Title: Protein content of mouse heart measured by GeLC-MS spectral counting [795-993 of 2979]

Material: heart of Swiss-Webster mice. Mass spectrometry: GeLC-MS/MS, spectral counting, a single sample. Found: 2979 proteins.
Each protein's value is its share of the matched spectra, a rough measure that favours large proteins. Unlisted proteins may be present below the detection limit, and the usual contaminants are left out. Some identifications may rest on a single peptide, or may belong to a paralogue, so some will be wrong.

Symbol	Protein	Share (%)
Cdc42	Cell division control protein 42 homolog	0.027
Psmb4	Proteasome subunit beta type-4	0.027
Cul5	Cullin-5	0.027
Ralb	Ras-related protein Ral-B	0.027
Txnl1	Thioredoxin-like protein 1	0.027
Nampt	Nicotinamide phosphoribosyltransferase	0.027
Cfl2	Cofilin-2	0.027
Rap1a	Ras-related protein Rap-1A	0.027
Vapb	Vesicle-associated membrane protein-associated protein B	0.027
Eif2s1	Eukaryotic translation initiation factor 2 subunit 1	0.027
Anxa3	Annexin A3	0.027
Bves	Blood vessel epicardial substance	0.027
Pitpna	Phosphatidylinositol transfer protein alpha isoform	0.027
Atp6v1a	V-type proton ATPase catalytic subunit A	0.027
Itih3	Inter-alpha-trypsin inhibitor heavy chain H3	0.027
Dock9	Dedicator of cytokinesis protein 9	0.027
Psmc6	26S proteasome regulatory subunit 10B	0.027
Copg	Putative uncharacterized protein	0.027
Myof	Myoferlin	0.027
Atp5k	ATP synthase subunit e, mitochondrial	0.027
Bcl2l13	Bcl-2-like protein 13	0.027
Nbeal1	neurobeachin like 1	0.027
Echdc3	Enoyl-CoA hydratase domain-containing protein 3, mitochondrial	0.027
Adhfe1	Hydroxyacid-oxoacid transhydrogenase, mitochondrial	0.027
Cul1	Cullin-1	0.027
Kbtbd10		0.027
Shmt2	Serine hydroxymethyltransferase, mitochondrial	0.027
Napa	Alpha-soluble NSF attachment protein	0.027
Fam129a	Protein Niban	0.027
Ywhab	14-3-3 protein beta/alpha	0.027
Gm6180	similar to Cofilin-1 (Cofilin, non-muscle isoform) isoform 1	0.026
Csde1	Cold shock domain-containing protein E1	0.026
Xpnpep1	Xaa-Pro aminopeptidase 1	0.026
Msra	Mitochondrial peptide methionine sulfoxide reductase	0.026
Mtap1b	Microtubule-associated protein 1B	0.026
Kif13a	Kinesin-like protein KIF13A	0.026
Jph2	Junctophilin-2	0.026
Ccdc44	Coiled-coil domain-containing protein 44	0.026
Usp7	Ubiquitin carboxyl-terminal hydrolase 7	0.026
Abca8a	ABC-type organic anion transporter ABCA8A	0.026
Art3	Ecto-ADP-ribosyltransferase 3	0.026
Cmbl	Carboxymethylenebutenolidase homolog	0.026
Erp29	Endoplasmic reticulum resident protein 29	0.026
Golga3	Golgin subfamily A member 3	0.026
LOC100043998	similar to nuclear pore complex-associated intranuclear coiled-coil protein TPR	0.026
1700020C11Rik	Mitochondrial 18 kDa protein	0.026
Wfs1	Wolframin	0.026
Psmc2	26S proteasome regulatory subunit 7	0.026
Abhd11	sn-1-specific diacylglycerol lipase ABHD11	0.026
Pam	Peptidyl-glycine alpha-amidating monooxygenase	0.026
Sacm1l	Phosphatidylinositol-3-phosphatase SAC1	0.026
Tbrg4	FAST kinase domain-containing protein 4	0.026
Cnot1	CCR4-NOT transcription complex subunit 1	0.026
Psmd13	26S proteasome non-ATPase regulatory subunit 13	0.026
Me1	NADP-dependent malic enzyme	0.026
Numa1	Nuclear mitotic apparatus protein 1	0.026
Eps15l1	Epidermal growth factor receptor substrate 15-like 1	0.026
Myadm	Myeloid-associated differentiation marker	0.026
LOC100045999	GTP-binding nuclear protein Ran	0.026
Capn1	Calpain-1 catalytic subunit	0.026
Prosc	Proline synthetase co-transcribed bacterial homolog protein	0.026
Ampd3	AMP deaminase 3	0.026
Gmpr	GMP reductase 1	0.026
Pmpca	Mitochondrial-processing peptidase subunit alpha	0.026
Bag3	BAG family molecular chaperone regulator 3	0.025
LOC100044383	Polyribonucleotide nucleotidyltransferase 1, mitochondrial	0.025
Sorbs2	Sorbin and SH3 domain-containing protein 2	0.025
Slc25a42	Mitochondrial coenzyme A transporter SLC25A42	0.025
Itgav	Integrin alpha-V	0.025
Rtn2	Reticulon-2	0.025
Ilk	Scaffold protein ILK	0.025
Eif4g3	Eukaryotic translation initiation factor 4 gamma 3	0.025
Hisppd1	140 kDa protein	0.025
Tpd52l2	Tumor protein D54	0.025
Gls	Glutaminase kidney isoform, mitochondrial	0.025
Nbas	Nbas protein	0.025
Slmap	Sarcolemmal membrane-associated protein	0.025
Sec23ip	SEC23-interacting protein	0.025
Ube3a	Ubiquitin-protein ligase E3A	0.025
Dnpep	Aspartyl aminopeptidase	0.025
Psmd12	26S proteasome non-ATPase regulatory subunit 12	0.025
Mrrf	Ribosome-recycling factor, mitochondrial	0.025
Uba6	Ubiquitin-like modifier-activating enzyme 6	0.025
Tmem65	Transmembrane protein 65	0.025
Sar1a	Small COPII coat GTPase SAR1A	0.025
Pfas	Phosphoribosylformylglycinamidine synthase	0.025
Gapvd1	GTPase-activating protein and VPS9 domain-containing protein 1	0.025
Eef1b2	Elongation factor 1-beta	0.025
Mtm1	Myotubularin	0.025
Ddah2	Putative hydrolase DDAH2	0.025
Eps15	Epidermal growth factor receptor substrate 15	0.025
Sh3bgr	SH3 domain-binding glutamic acid-rich protein	0.025
Mrc2	C-type mannose receptor 2	0.025
Pafah1b1	Platelet-activating factor acetylhydrolase IB subunit beta	0.025
Lum	Lumican	0.025
Fhl2	Four and a half LIM domains protein 2	0.025
Ncl	Nucleolin	0.025
Clpp	ATP-dependent Clp protease proteolytic subunit, mitochondrial	0.025
Hdhd2	Haloacid dehalogenase-like hydrolase domain-containing protein 2	0.025
Nsfl1c	NSFL1 cofactor p47	0.024
Hsd17b12	Very-long-chain 3-oxoacyl-CoA reductase	0.024
Nsf	Vesicle-fusing ATPase	0.024
Akr7a5	Aflatoxin B1 aldehyde reductase member 2	0.024
Ola1	Obg-like ATPase 1	0.024
Apoa1bp	Apolipoprotein A-I-binding protein	0.024
Dennd4c	DENN domain-containing protein 4C	0.024
Tomm40	Mitochondrial import receptor subunit TOM40 homolog	0.024
Usp14	Ubiquitin carboxyl-terminal hydrolase 14	0.024
Plxnd1	Plexin-D1	0.024
Cpox	Oxygen-dependent coproporphyrinogen-III oxidase, mitochondrial	0.024
Slc12a4	Solute carrier family 12 member 4	0.024
Mrps36	28S ribosomal protein S36, mitochondrial	0.024
Gapdhs	Glyceraldehyde-3-phosphate dehydrogenase, testis-specific	0.024
Cct6a	T-complex protein 1 subunit zeta	0.024
Eif5b	Eukaryotic translation initiation factor 5B	0.024
Dock1	Dedicator of cytokinesis protein 1	0.024
Gcdh	Glutaryl-CoA dehydrogenase, mitochondrial	0.024
Cap1	Adenylyl cyclase-associated protein 1	0.024
Dnaja2	DnaJ homolog subfamily A member 2	0.024
C4b	Complement C4-B	0.024
Ybx1	Y-box-binding protein 1	0.024
F13a1	Coagulation factor XIII A chain	0.024
Apoo	MICOS complex subunit Mic26	0.024
Uba2	SUMO-activating enzyme subunit 2	0.024
Eml1	Echinoderm microtubule-associated protein-like 1	0.024
F2	Prothrombin	0.024
Pgd	6-phosphogluconate dehydrogenase, decarboxylating	0.024
EG628438	CPN10-like protein	0.024
Mrpl37	Large ribosomal subunit protein mL37	0.022
Aoc3	Amine oxidase [copper-containing] 3	0.022
Tubb5	Tubulin beta-5 chain	0.022
Cyfip2	Cytoplasmic FMR1-interacting protein 2	0.022
Rab21	Ras-related protein Rab-21	0.022
Ap3d1	AP-3 complex subunit delta-1	0.022
1300017J02Rik	Putative uncharacterized protein	0.022
D16H22S680E	Ser/Thr-rich protein T10 in DGCR region	0.022
Cops5	COP9 signalosome complex subunit 5	0.022
Ecsit	Evolutionarily conserved signaling intermediate in Toll pathway, mitochondrial	0.022
Hmgcl	Hydroxymethylglutaryl-CoA lyase, mitochondrial	0.022
Supv3l1	ATP-dependent RNA helicase SUPV3L1, mitochondrial	0.022
Crk	Adapter molecule crk	0.022
Srd5a2l2	Steroid 5-alpha-reductase 2-like 2 protein	0.022
LOC100044135	APAF1-interacting protein	0.022
Serpinf2	Alpha-2-antiplasmin	0.022
Trim55	Tripartite motif-containing 55	0.022
Vps29	Vacuolar protein sorting-associated protein 29	0.022
Exoc4	Exocyst complex component 4	0.022
Eml2	Echinoderm microtubule-associated protein-like 2	0.022
BC002163	NADH dehydrogenase [ubiquinone] iron-sulfur protein 5	0.022
Eif4g2	Eukaryotic translation initiation factor 4 gamma 2	0.022
Rab1b	Ras-related protein Rab-1B	0.022
Dguok	Deoxyguanosine kinase, mitochondrial	0.022
Bckdhb	2-oxoisovalerate dehydrogenase subunit beta, mitochondrial	0.022
LOC100048600	ELKS/RAB6-interacting/CAST family member 1	0.022
Golga2	Golgin subfamily A member 2	0.022
Anxa4	Annexin A4	0.022
Nars	Asparaginyl-tRNA synthetase, cytoplasmic	0.022
Prkag1	5'-AMP-activated protein kinase subunit gamma-1	0.022
Itpa	Inosine triphosphate pyrophosphatase	0.022
Ddx1	ATP-dependent RNA helicase DDX1	0.022
Adipoq	Adiponectin	0.022
Ndufa2	NADH dehydrogenase [ubiquinone] 1 alpha subcomplex subunit 2	0.022
Rhoc	Rho-related GTP-binding protein RhoC	0.022
Ap3b1	AP-3 complex subunit beta-1	0.022
Fbn1	Fibrillin-1	0.022
Abce1	ATP-binding cassette sub-family E member 1	0.022
Hip1	Huntingtin-interacting protein 1	0.022
Gm10145	similar to LOC446231 protein	0.022
Anxa7	Annexin A7	0.021
Cap2	Adenylyl cyclase-associated protein 2	0.021
Gsta4	Glutathione S-transferase A4	0.021
Sgcd	Delta-sarcoglycan	0.021
Actr2	Actin-related protein 2	0.021
Lypla1	Acyl-protein thioesterase 1	0.021
Nup155	Nuclear pore complex protein Nup155	0.021
Mrpl4	Large ribosomal subunit protein uL4m	0.021
Tomm22	Mitochondrial import receptor subunit TOM22 homolog	0.021
Sept7	cell division cycle 10 homolog	0.021
LOC100047889	ATP synthase mitochondrial F1 complex assembly factor 2	0.021
Plod1	Procollagen-lysine,2-oxoglutarate 5-dioxygenase 1	0.021
Eif3d	Eukaryotic translation initiation factor 3 subunit D	0.021
Psmb1	Proteasome subunit beta type-1	0.021
Aadacl1	Arylacetamide deacetylase-like 1	0.021
Nt5c2	Cytosolic purine 5'-nucleotidase	0.021
Mtap	S-methyl-5'-thioadenosine phosphorylase	0.021
Carkd	Carbohydrate kinase domain-containing protein	0.021
Tuba1b	Tubulin alpha-1B chain	0.021
Isoc1	Isochorismatase domain-containing protein 1	0.021
Atp5j2	ATP synthase subunit f, mitochondrial	0.021
Sept2	Septin-2	0.021
Dhrs11	Dehydrogenase/reductase SDR family member 11	0.021
Gpx1	Glutathione peroxidase 1	0.021
Blvra	Biliverdin reductase A	0.021
Car1	Carbonic anhydrase 1	0.021
Tnnc1	Troponin C, slow skeletal and cardiac muscles	0.021
Gdi1	Rab GDP dissociation inhibitor alpha	0.021
Dsp	Desmoplakin	0.021
Arhgdib	Rho GDP-dissociation inhibitor 2	0.021
Spryd4	SPRY domain-containing protein 4	0.021